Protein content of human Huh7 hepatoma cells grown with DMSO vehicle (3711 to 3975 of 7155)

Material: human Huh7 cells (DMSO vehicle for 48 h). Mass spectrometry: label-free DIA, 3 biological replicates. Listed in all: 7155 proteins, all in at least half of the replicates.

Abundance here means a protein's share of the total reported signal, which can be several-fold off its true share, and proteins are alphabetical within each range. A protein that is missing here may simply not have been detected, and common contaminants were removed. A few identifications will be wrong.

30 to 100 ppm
ATP-binding cassette sub-family B member 10, mitochondrial (ABCB10); Actin-binding LIM protein 1 (ABLIM1); Isobutyryl-CoA dehydrogenase, mitochondrial (ACAD8); Acyl-CoA-binding domain-containing protein 5 (ACBD5); Disintegrin and metalloproteinase domain-containing protein 17 (ADAM17); 1-acyl-sn-glycerol-3-phosphate acyltransferase beta (AGPAT2); 1-acyl-sn-glycerol-3-phosphate acyltransferase gamma (AGPAT3); 5-aminolevulinate synthase, non-specific, mitochondrial (ALAS1); Aldehyde dehydrogenase family 16 member A1 (ALDH16A1); Succinate-semialdehyde dehydrogenase, mitochondrial (ALDH5A1); GDP-Man:Man(3)GlcNAc(2)-PP-Dol alpha-1,2-mannosyltransferase (ALG11); Alpha-1,2-mannosyltransferase ALG9 (ALG9); RNA demethylase ALKBH5 (ALKBH5); Anaphase-promoting complex subunit 16 (ANAPC16).
Anaphase-promoting complex subunit 2 (ANAPC2); Ankyrin repeat and KH domain-containing protein 1 (ANKHD1); AP-1 complex subunit gamma-like 2 (AP1G2); DNA dC->dU-editing enzyme APOBEC-3B (APOBEC3B); Aprataxin (APTX); Rho GTPase-activating protein 4 (ARHGAP4); AT-rich interactive domain-containing protein 2 (ARID2); E3 ubiquitin-protein ligase ARIH2 (ARIH2); Isoaspartyl peptidase/L-asparaginase (ASRGL1); ATPase family AAA domain-containing protein 2 (ATAD2); Activating transcription factor 7-interacting protein 1 (ATF7IP); Cysteine protease ATG4B (ATG4B); Ubiquitin-like modifier-activating enzyme ATG7 (ATG7); Plasma membrane calcium-transporting ATPase 4 (ATP2B4).
Galactosylgalactosylxylosylprotein 3-beta-glucuronosyltransferase 3 (B3GAT3); Branched-chain alpha-ketoacid dehydrogenase kinase (BCKDK); BET1-like protein (BET1L); BCL2/adenovirus E1B 19 kDa protein-interacting protein 2 (BNIP2); BolA-like protein 1 (BOLA1); Fanconi anemia group J protein (BRIP1); Breast cancer metastasis-suppressor 1 (BRMS1); Cell adhesion molecule 4 (CADM4); Caspase recruitment domain-containing protein 19 (CARD19); Probable cysteine--tRNA ligase, mitochondrial (CARS2); 3-oxoacyl-[acyl-carrier-protein] reductase (CBR4); Coiled-coil domain-containing protein 137 (CCDC137); Cyclin-C (CCNC); Lymphocyte function-associated antigen 3 (CD58).
Cell division cycle protein 27 homolog (CDC27); Cdc42 effector protein 1 (CDC42EP1); Cell division cycle-associated protein 2 (CDCA2); Cyclin-dependent kinase 7 (CDK7); CDKN2AIP N-terminal-like protein (CDKN2AIPNL); Centrosomal protein 43 (CEP43); Chromodomain-helicase-DNA-binding protein 1 (CHD1); Charged multivesicular body protein 2a (CHMP2A); CLIP-associating protein 1 (CLASP1); H(+)/Cl(-) exchange transporter 7 (CLCN7); Dual specificity protein kinase CLK3 (CLK3); Ceroid-lipofuscinosis neuronal protein 6 (CLN6); CCR4-NOT transcription complex subunit 11 (CNOT11); Atypical kinase COQ8A, mitochondrial (COQ8A).
Cytochrome c oxidase subunit 6A1, mitochondrial (COX6A1); Carnitine O-palmitoyltransferase 2, mitochondrial (CPT2); Protein cereblon (CRBN); RNA polymerase II subunit A C-terminal domain phosphatase (CTDP1); CTD small phosphatase-like protein 2 (CTDSPL2); Cytoplasmic tRNA 2-thiolation protein 2 (CTU2); Cytochrome b5 (CYB5A); Cytochrome b-245 chaperone 1 (CYBC1); mRNA-decapping enzyme 1A (DCP1A); ATP-dependent DNA helicase DDX31 (DDX31); Dehydrogenase/reductase SDR family member 7B (DHRS7B); ATP-dependent RNA helicase DHX8 (DHX8); Endoribonuclease Dicer (DICER1); Disks large homolog 3 (DLG3).
Distal membrane-arm assembly complex protein 2 (DMAC2); Docking protein 1 (DOK1); ELL-associated factor 1 (EAF1); Early endosome antigen 1 (EEA1); Selenocysteine-specific elongation factor (EEFSEC); Elongator complex protein 5 (ELP5); ER membrane protein complex subunit 2 (EMC2); Bifunctional epoxide hydrolase 2 (EPHX2); Ergosterol biosynthetic protein 28 homolog (ERG28); Epithelial splicing regulatory protein 2 (ESRP2); Exocyst complex component 6B (EXOC6B); Protein FAM117B (FAM117B); Protein FAM91A1 (FAM91A1); F-box/LRR-repeat protein 6 (FBXL6).
F-box/WD repeat-containing protein 11 (FBXW11); Adrenodoxin, mitochondrial (FDX1); Tyrosine-protein kinase Fer (FER); FK506-binding protein 15 (FKBP15); GRB2-associated and regulator of MAPK protein 1 (GAREM1); Glutamyl-tRNA(Gln) amidotransferase subunit C, mitochondrial (GATC); Gem-associated protein 6 (GEMIN6); Golgi-associated plant pathogenesis-related protein 1 (GLIPR2); Glomulin (GLMN); Golgi reassembly-stacking protein 1 (GORASP1); Beta-adrenergic receptor kinase 1 (GRK2); Glycogen synthase kinase-3 alpha (GSK3A); Glycogen synthase kinase-3 beta (GSK3B); General transcription factor IIE subunit 1 (GTF2E1).
General transcription factor IIH subunit 3 (GTF2H3); General transcription factor 3C polypeptide 5 (GTF3C5); Guanylate kinase (GUK1); HEAT repeat-containing protein 6 (HEATR6); Protein Hook homolog 1 (HOOK1); Histone PARylation factor 1 (HPF1); DNA-binding protein inhibitor ID-1 (ID1); SOSS complex subunit C (INIP); Lysine-specific demethylase 2A (KDM2A); 3-ketodihydrosphingosine reductase (KDSR); Kelch-like ECH-associated protein 1 (KEAP1); Kinesin-like protein KIF1B (KIF1B); LanC-like protein 2 (LANCL2); Leukocyte receptor cluster member 1 (LENG1).
Leucine zipper transcription factor-like protein 1 (LZTFL1); Mitotic spindle assembly checkpoint protein MAD1 (MAD1L1); Amine oxidase [flavin-containing] A (MAOA); Microtubule-associated protein 1 light chain 3 beta 2 (MAP1LC3B2); MAP7 domain-containing protein 1 (MAP7D1); Microtubule-associated protein RP/EB family member 2 (MAPRE2); MAU2 chromatid cohesion factor homolog (MAU2); Myelin basic protein (MBP); Mediator of RNA polymerase II transcription subunit 1 (MED1); N(6)-adenosine-methyltransferase non-catalytic subunit METTL14 (METTL14); Molybdate-anion transporter (MFSD5); Matrix metalloproteinase-15 (MMP15); Mortality factor 4-like protein 2 (MORF4L2); Mannose-P-dolichol utilization defect 1 protein (MPDU1).
Mannose-6-phosphate isomerase (MPI); MAGUK p55 subfamily member 7 (MPP7); Myosin phosphatase Rho-interacting protein (MPRIP); Large ribosomal subunit protein bL27m (MRPL27); Large ribosomal subunit protein bL32m (MRPL32); Large ribosomal subunit protein bL35m (MRPL35); NADH-ubiquinone oxidoreductase chain 1 (MT-ND1); NADH-ubiquinone oxidoreductase chain 2 (MT-ND2); Mitochondrial amidoxime-reducing component 1 (MTARC1); Mitochondrial fission process protein 1 (MTFP1); Serine/threonine-protein kinase mTOR (MTOR); Multivesicular body subunit 12A (MVB12A); Unconventional myosin-XVIIIa (MYO18A); N-acetyl-D-glucosamine kinase (NAGK).
Gamma-soluble NSF attachment protein (NAPG); Condensin-2 complex subunit G2 (NCAPG2); Serine/threonine-protein kinase Nek9 (NEK9); Tumor necrosis factor receptor superfamily member 16 (NGFR); Magnesium transporter NIPA1 (NIPA1); Nipped-B-like protein (NIPBL); NACHT, LRR and PYD domains-containing protein 2 (NLRP2); Nuclear receptor-binding protein (NRBP1); Neurotensin receptor type 1 (NTSR1); Oxidized purine nucleoside triphosphate hydrolase (NUDT1); Diphosphoinositol polyphosphate phosphohydrolase 1 (NUDT3); Origin recognition complex subunit 5 (ORC5); tRNA N6-adenosine threonylcarbamoyltransferase (OSGEP); Transmembrane prolyl 4-hydroxylase (P4HTM).
Pyruvate carboxylase, mitochondrial (PC); Propionyl-CoA carboxylase beta chain, mitochondrial (PCCB); Programmed cell death protein 2 (PDCD2); [Pyruvate dehydrogenase (acetyl-transferring)] kinase isozyme 3, mitochondrial (PDK3); Peflin (PEF1); Peroxisomal membrane protein PEX13 (PEX13); 6-phosphofructo-2-kinase/fructose-2,6-bisphosphatase 3 (PFKFB3); Pleckstrin homology-like domain family B member 2 (PHLDB2); Phospholipase A-2-activating protein (PLAA); Urokinase plasminogen activator surface receptor (PLAUR); GDP-fucose protein O-fucosyltransferase 1 (POFUT1); Protein O-glucosyltransferase 1 (POGLUT1); Protein O-glucosyltransferase 2 (POGLUT2); DNA polymerase subunit gamma-1 (POLG).
DNA-directed RNA polymerase II subunit RPB4 (POLR2D); DNA-directed RNA polymerase III subunit RPC1 (POLR3A); DNA-directed RNA polymerase III subunit RPC3 (POLR3C); Nuclear envelope pore membrane protein POM 121C (POM121C); Protein O-mannose kinase (POMK); Serine/threonine-protein phosphatase 2A 65 kDa regulatory subunit A beta isoform (PPP2R1B); PRA1 family protein 2 (PRAF2); 5'-AMP-activated protein kinase subunit gamma-1 (PRKAG1); Protein PRRC1 (PRRC1); Proline-serine-threonine phosphatase-interacting protein 2 (PSTPIP2); Pentatricopeptide repeat-containing protein 1, mitochondrial (PTCD1); Phosphatidylinositol 3,4,5-trisphosphate 3-phosphatase and dual-specificity protein phosphatase PTEN (PTEN); Protein tyrosine phosphatase type IVA 1 (PTP4A1); Phosphatidylglycerophosphatase and protein-tyrosine phosphatase 1 (PTPMT1).
Peptidyl-tRNA hydrolase (PTRH1); Ras-related protein Rab-22A (RAB22A); Ras-related protein Rab-31 (RAB31); E3 ubiquitin-protein ligase RAD18 (RAD18); RNA guanine-N7 methyltransferase activating subunit (RAMAC); E3 ubiquitin-protein ligase RBBP6 (RBBP6); Serine hydrolase RBBP9 (RBBP9); RNA-binding protein 38 (RBM38); RNA binding motif protein, X-linked-like-1 (RBMXL1); RNA-binding protein with multiple splicing 2 (RBPMS2); CAAX prenyl protease 2 (RCE1); Rhophilin-2 (RHPN2); Chaperone Ric-8A (RIC8A); E3 ubiquitin-protein ligase RNF123 (RNF123).
E3 ubiquitin-protein ligase RNF130 (RNF130); Ribonucleoside-diphosphate reductase subunit M2 (RRM2); Ribosomal RNA-processing protein 8 (RRP8); Remodeling and spacing factor 1 (RSF1); NAD(P)H oxidoreductase RTN4IP1, mitochondrial (RTN4IP1); RUN and FYVE domain-containing protein 1 (RUFY1); Protein SAAL1 (SAAL1); Secretory carrier-associated membrane protein 2 (SCAMP2); Stearoyl-CoA desaturase 5 (SCD5); Protein transport protein Sec24B (SEC24B); Serine incorporator 1 (SERINC1); SAGA-associated factor 29 (SGF29); SH2 domain-containing protein 4A (SH2D4A); Tyrosine-protein phosphatase non-receptor type substrate 1 (SIRPA).
Acetyl-coenzyme A transporter 1 (SLC33A1); UDP-galactose translocator (SLC35A2); Mothers against decapentaplegic homolog 4 (SMAD4); Mothers against decapentaplegic homolog 5 (SMAD5); Synaptosomal-associated protein 29 (SNAP29); Vacuolar-sorting protein SNF8 (SNF8); Smad nuclear-interacting protein 1 (SNIP1); Sorting nexin-27 (SNX27); SPARC (SPARC); SPRY domain-containing protein 7 (SPRYD7); Steroid receptor RNA activator 1 (SRA1); Serine/threonine-protein kinase 10 (STK10); Surfeit locus protein 2 (SURF2); Transforming acidic coiled-coil-containing protein 1 (TACC1).
TATA box-binding protein-associated factor RNA polymerase I subunit C (TAF1C); Transcription initiation factor TFIID subunit 2 (TAF2); Alpha-globin transcription factor CP2 (TFCP2); Transcription factor Dp-1 (TFDP1); Probable tRNA(His) guanylyltransferase (THG1L); Mitochondrial import inner membrane translocase subunit Tim21 (TIMM21); Mitochondrial import inner membrane translocase subunit Tim23 (TIMM23); Metalloproteinase inhibitor 1 (TIMP1); Delta(14)-sterol reductase TM7SF2 (TM7SF2); Transmembrane protein 181 (TMEM181); Transmembrane protein 39B (TMEM39B); Target of EGR1 protein 1 (TOE1); Toll-interacting protein (TOLLIP); Target of Myb1 membrane trafficking protein (TOM1).
Tumor protein p53-inducible protein 11 (TP53I11); Quinone oxidoreductase PIG3 (TP53I3); TNF receptor-associated factor 2 (TRAF2); TP53-regulated inhibitor of apoptosis 1 (TRIAP1); Translin-associated protein X (TSNAX); Alpha-taxilin (TXLNA); Ubiquitin-associated domain-containing protein 2 (UBAC2); Ubiquitin-associated protein 2 (UBAP2); Ubiquitin-conjugating enzyme E2 Q1 (UBE2Q1); E3 ubiquitin-protein ligase UBR5 (UBR5); Protein unc-93 homolog B1 (UNC93B1); Ubiquinol-cytochrome c reductase complex assembly factor 1 (UQCC1); Ubiquinol-cytochrome c reductase complex assembly factor 2 (UQCC2); Ubiquitin carboxyl-terminal hydrolase 15 (USP15).
Ubiquitin carboxyl-terminal hydrolase 24 (USP24); Utrophin (UTRN); Vesicle-associated membrane protein 7 (VAMP7); WD repeat and FYVE domain-containing protein 3 (WDFY3); WD repeat-containing protein 26 (WDR26); WD repeat-containing protein 55 (WDR55); Protein Wiz (WIZ); Pre-mRNA-splicing factor SYF1 (XAB2); Exportin-T (XPOT); 5'-3' exoribonuclease 1 (XRN1); Zinc finger protein 579 (ZNF579); Zinc finger protein 609 (ZNF609); Zinc finger protein ZPR1 (ZPR1).